Title: Drosophila melanogaster Cyp12a5 Probable cytochrome P450 12a5, mitochondrial

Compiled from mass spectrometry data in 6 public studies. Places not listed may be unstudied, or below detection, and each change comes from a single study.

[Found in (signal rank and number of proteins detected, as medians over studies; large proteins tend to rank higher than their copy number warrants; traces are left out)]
• prepupa	no. 840 of 6900 (1 study)
• larva	no. 950 of 5100 (2 studies, 920 to 980)
• whole body	no. 2000 of 4900 (2 studies, 1900 to 2100)
• head	no. 2600 of 5800 (2 studies, 2500 to 2600)
• testis	no. 3300 of 5700 (1 study)